EXOC6B (Exocyst complex component), Cavia porcellus

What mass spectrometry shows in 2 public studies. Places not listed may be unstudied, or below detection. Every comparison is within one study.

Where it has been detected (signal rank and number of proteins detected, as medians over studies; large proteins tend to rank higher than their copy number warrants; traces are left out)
- choroid	#2600 of 6700 (1 study)
- sclera	#2700 of 6100 (1 study)
- retina	#4300 of 6600 (1 study)

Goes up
- aortic constriction plus isoproterenol heart failure vs sham control — left ventricle free wall of guinea pig hearts — 1.3× (n=4)